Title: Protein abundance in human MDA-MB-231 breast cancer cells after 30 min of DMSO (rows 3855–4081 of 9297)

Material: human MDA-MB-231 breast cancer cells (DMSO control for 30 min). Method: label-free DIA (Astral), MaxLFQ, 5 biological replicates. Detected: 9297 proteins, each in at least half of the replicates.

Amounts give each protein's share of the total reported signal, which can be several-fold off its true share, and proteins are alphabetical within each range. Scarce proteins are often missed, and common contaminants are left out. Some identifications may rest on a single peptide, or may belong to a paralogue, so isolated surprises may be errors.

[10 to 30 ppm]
gene_name	description
AAGAB	Alpha- and gamma-adaptin-binding protein p34
AARSD1	Alanyl-tRNA editing protein Aarsd1
ABL1	Tyrosine-protein kinase ABL1
ALG1	Chitobiosyldiphosphodolichol beta-mannosyltransferase
ANKLE2	Ankyrin repeat and LEM domain-containing protein 2
ANXA8L1	Annexin A8-like protein 1
AP1G2	AP-1 complex subunit gamma-like 2
ARMCX2	Armadillo repeat-containing X-linked protein 2
ASH2L	Set1/Ash2 histone methyltransferase complex subunit ASH2
ATF6	Cyclic AMP-dependent transcription factor ATF-6 alpha
ATG2A	Autophagy-related protein 2 homolog A
ATXN7L3B	Ataxin-7-like protein 3B
AURKB	Aurora kinase B
BAK1	Bcl-2 homologous antagonist/killer
BCKDHB	2-oxoisovalerate dehydrogenase subunit beta, mitochondrial
BCL7C	B-cell CLL/lymphoma 7 protein family member C
BCR	Breakpoint cluster region protein
BNIP1	Vesicle transport protein SEC20
BOLA3	BolA-like protein 3
BRD2	Bromodomain-containing protein 2
BRD3	Bromodomain-containing protein 3
BSDC1	BSD domain-containing protein 1
BTAF1	TATA-binding protein-associated factor 172
C6orf120	UPF0669 protein C6orf120
C8orf82	UPF0598 protein C8orf82
CAMK1D	Calcium/calmodulin-dependent protein kinase type 1D
CCDC25	Coiled-coil domain-containing protein 25
CCDC32	Coiled-coil domain-containing protein 32
CDC16	Cell division cycle protein 16 homolog
CDCA8	Borealin
CDYL	Chromodomain Y-like protein
CHMP1B	Charged multivesicular body protein 1b
CNOT2	CCR4-NOT transcription complex subunit 2
COG7	Conserved oligomeric Golgi complex subunit 7
CPT2	Carnitine O-palmitoyltransferase 2, mitochondrial
CSNK1D	Casein kinase I isoform delta
CSNK1E	Casein kinase I isoform epsilon
CTNNBIP1	Beta-catenin-interacting protein 1
CUL3	Cullin-3
CUSTOS	Protein CUSTOS
CWC22	Pre-mRNA-splicing factor CWC22 homolog
DAB2IP	Disabled homolog 2-interacting protein
DAPK3	Death-associated protein kinase 3
DHRS1	Dehydrogenase/reductase SDR family member 1
DHRS7B	Dehydrogenase/reductase SDR family member 7B
DIAPH2	Protein diaphanous homolog 2
DNAAF10	Dynein axonemal assembly factor 10
DPF2	Zinc finger protein ubi-d4
ELOVL5	Very long chain fatty acid elongase 5
ELP2	Elongator complex protein 2
ELP4	Elongator complex protein 4
ELP6	Elongator complex protein 6
EMC10	ER membrane protein complex subunit 10
EML3	Echinoderm microtubule-associated protein-like 3
EPG5	Ectopic P granules protein 5 homolog
EPHB2	Ephrin type-B receptor 2
ERCC6L	DNA excision repair protein ERCC-6-like
ERLEC1	Endoplasmic reticulum lectin 1
ESF1	ESF1 homolog
ETS1	Protein C-ets-1
EXOSC3	Exosome complex component RRP40
FAM111A	Serine protease FAM111A
FAM193A	Protein FAM193A
FKBP15	FK506-binding protein 15
FNBP4	Formin-binding protein 4
GALM	Galactose mutarotase
GALNT6	Polypeptide N-acetylgalactosaminyltransferase 6
GCC2	GRIP and coiled-coil domain-containing protein 2
GCNT2	N-acetyllactosaminide beta-1,6-N-acetylglucosaminyl-transferase
GGA2	ADP-ribosylation factor-binding protein GGA2
GINS4	DNA replication complex GINS protein SLD5
GIPC2	PDZ domain-containing protein GIPC2
GNL3L	Guanine nucleotide-binding protein-like 3-like protein
GNPAT	Dihydroxyacetone phosphate acyltransferase
GPAT3	Glycerol-3-phosphate acyltransferase 3
GPRC5A	Retinoic acid-induced protein 3
GTF2E1	General transcription factor IIE subunit 1
GTPBP6	Putative GTP-binding protein 6
HDAC6	Protein deacetylase HDAC6
HELLS	Lymphoid-specific helicase
HGFAC	Hepatocyte growth factor activator serine protease
HMG20A	High mobility group protein 20A
INCENP	Inner centromere protein
INPP1	Inositol polyphosphate 1-phosphatase
JUND	Transcription factor JunD
KCTD5	BTB/POZ domain-containing protein KCTD5
KIF1B	Kinesin-like protein KIF1B
KNTC1	Kinetochore-associated protein 1
KTI12	Protein KTI12 homolog
LCMT1	Leucine carboxyl methyltransferase 1
LIG3	DNA ligase 3
LRRC1	Leucine-rich repeat-containing protein 1
LTN1	E3 ubiquitin-protein ligase listerin
LYRM7	Complex III assembly factor LYRM7
MALT1	Mucosa-associated lymphoid tissue lymphoma translocation protein 1
MAN1B1	Endoplasmic reticulum mannosyl-oligosaccharide 1,2-alpha-mannosidase
MAP3K20	Mitogen-activated protein kinase kinase kinase 20
MAPRE3	Microtubule-associated protein RP/EB family member 3
MDC1	Mediator of DNA damage checkpoint protein 1
MED27	Mediator of RNA polymerase II transcription subunit 27
MED29	Mediator of RNA polymerase II transcription subunit 29
MFSD1	Lysosomal dipeptide transporter MFSD1
MFSD10	Major facilitator superfamily domain-containing protein 10
MGAT1	Alpha-1,3-mannosyl-glycoprotein 2-beta-N-acetylglucosaminyltransferase
MIER1	Mesoderm induction early response protein 1
MIS12	Protein MIS12 homolog
MLF2	Myeloid leukemia factor 2
MRPL18	Large ribosomal subunit protein uL18m
MRPL35	Large ribosomal subunit protein bL35m
MRPL55	Large ribosomal subunit protein mL55
MRPS17	Small ribosomal subunit protein uS17m
MT-ND1	NADH-ubiquinone oxidoreductase chain 1
MYEF2	Myelin expression factor 2
MYO9B	Unconventional myosin-IXb
NACC1	Nucleus accumbens-associated protein 1
NANP	N-acylneuraminate-9-phosphatase
NCAPG2	Condensin-2 complex subunit G2
NCBP3	Nuclear cap-binding protein subunit 3
NCOR1	Nuclear receptor corepressor 1
NGFR	Tumor necrosis factor receptor superfamily member 16
NHEJ1	Non-homologous end-joining factor 1
NOMO2/NOMO3	BOS complex subunit NOMO2
NR2C2AP	Nuclear receptor 2C2-associated protein
NSRP1	Nuclear speckle splicing regulatory protein 1
NSUN6	tRNA (cytosine(72)-C(5))-methyltransferase NSUN6
NT5C	5'(3')-deoxyribonucleotidase, cytosolic type
NTAQ1	Protein N-terminal glutamine amidohydrolase
NUF2	Kinetochore protein Nuf2
ODR4	Protein odr-4 homolog
OGFRL1	Opioid growth factor receptor-like protein 1
ORC2	Origin recognition complex subunit 2
ORC4	Origin recognition complex subunit 4
PALS2	Protein PALS2
PCLAF	PCNA-associated factor
PDPK1	3-phosphoinositide-dependent protein kinase 1
PEG10	Retrotransposon-derived protein PEG10
PKP2	Plakophilin-2
PLBD2	Putative phospholipase B-like 2
PLD1	Phospholipase D1
PLEKHA2	Pleckstrin homology domain-containing family A member 2
POM121C	Nuclear envelope pore membrane protein POM 121C
PPOX	Protoporphyrinogen oxidase
PPP1R12C	Protein phosphatase 1 regulatory subunit 12C
PPP1R37	Protein phosphatase 1 regulatory subunit 37
PPP2R5B	Serine/threonine-protein phosphatase 2A 56 kDa regulatory subunit beta isoform
PRXL2B	Prostamide/prostaglandin F synthase
PTBP3	Polypyrimidine tract-binding protein 3
QPCTL	Glutaminyl-peptide cyclotransferase-like protein
QTRT2	Queuine tRNA-ribosyltransferase accessory subunit 2
RABGGTA	Geranylgeranyl transferase type-2 subunit alpha
RAI1	Retinoic acid-induced protein 1
RALBP1	RalA-binding protein 1
RAMAC	RNA guanine-N7 methyltransferase activating subunit
RANGRF	Ran guanine nucleotide release factor
RAP2C	Ras-related protein Rap-2c
RASA2	Ras GTPase-activating protein 2
RBM34	RNA-binding protein 34
RBM42	RNA-binding protein 42
RBMS1	RNA-binding motif, single-stranded-interacting protein 1
RBMX2	RNA-binding motif protein, X-linked 2
RCC1L	RCC1-like G exchanging factor-like protein
RCOR1	REST corepressor 1
RELCH	RAB11-binding protein RELCH
RIC8B	Chaperone Ric-8B
RNF214	RING finger protein 214
RNF7	RING-box protein 2
RPGRIP1L	Protein fantom
RPL26L1	Ribosomal protein uL24-like
RTL8A	Retrotransposon Gag-like protein 8A
RXRB	Retinoic acid receptor RXR-beta
SCAF4	SR-related and CTD-associated factor 4
SFXN4	Sideroflexin-4
SHOC2	Leucine-rich repeat protein SHOC-2
SIKE1	Suppressor of IKBKE 1
SKIC8	Superkiller complex protein 8
SLC20A1	Sodium-dependent phosphate transporter 1
SLC25A46	Mitochondrial outer membrane protein SLC25A46
SLC39A1	Zinc transporter ZIP1
SLC44A1	Choline transporter-like protein 1
SMAD2	Mothers against decapentaplegic homolog 2
SOX9	Transcription factor SOX-9
SPAG1	Sperm-associated antigen 1
STX18	Syntaxin-18
STXBP3	Syntaxin-binding protein 3
SZRD1	SUZ RNA-binding domain-containing
TANC1	Protein TANC1
TCEAL4	Transcription elongation factor A protein-like 4
TDRD7	Tudor domain-containing protein 7
THNSL1	Threonine synthase-like 1
THOC7	THO complex subunit 7
TMEM109	Voltage-gated monoatomic cation channel TMEM109
TMEM127	Transmembrane protein 127
TOMM5	Mitochondrial import receptor subunit TOM5 homolog
TOX4	TOX high mobility group box family member 4
TRAPPC10	Trafficking protein particle complex subunit 10
TRAPPC4	Trafficking protein particle complex subunit 4
TRAPPC5	Trafficking protein particle complex subunit 5
TRIM32	E3 ubiquitin-protein ligase TRIM32
TRIM33	E3 ubiquitin-protein ligase TRIM33
TRMT1L	tRNA (guanine(27)-N(2))-dimethyltransferase
TRMT5	tRNA (guanine(37)-N(1))-methyltransferase
TRMT61A	tRNA (adenine(58)-N(1))-methyltransferase catalytic subunit TRMT61A
TSPAN6	Tetraspanin-6
TTC5	Tetratricopeptide repeat protein 5
TUBGCP6	Gamma-tubulin complex component 6
UBA7	Ubiquitin-like modifier-activating enzyme 7
UBAC1	Ubiquitin-associated domain-containing protein 1
UBAC2	Ubiquitin-associated domain-containing protein 2
UBASH3B	Ubiquitin-associated and SH3 domain-containing protein B
UBFD1	Ubiquitin domain-containing protein UBFD1
USF2	Upstream stimulatory factor 2
USP11	Ubiquitin carboxyl-terminal hydrolase 11
USP8	Ubiquitin carboxyl-terminal hydrolase 8
VAMP4	Vesicle-associated membrane protein 4
VCPIP1	Deubiquitinating protein VCPIP1
VTI1A	Vesicle transport through interaction with t-SNAREs homolog 1A
WDR46	WD repeat-containing protein 46
WDR89	WD repeat-containing protein 89
WIPF2	WAS/WASL-interacting protein family member 2
WTAP	Pre-mRNA-splicing regulator WTAP
XIAP	E3 ubiquitin-protein ligase XIAP
XRCC1	DNA repair protein XRCC1
YME1L1	ATP-dependent zinc metalloprotease YME1L1
YTHDF1	YTH domain-containing family protein 1
ZC3H18	Zinc finger CCCH domain-containing protein 18
ZFP36L1	mRNA decay activator protein ZFP36L1
ZNF638	Zinc finger protein 638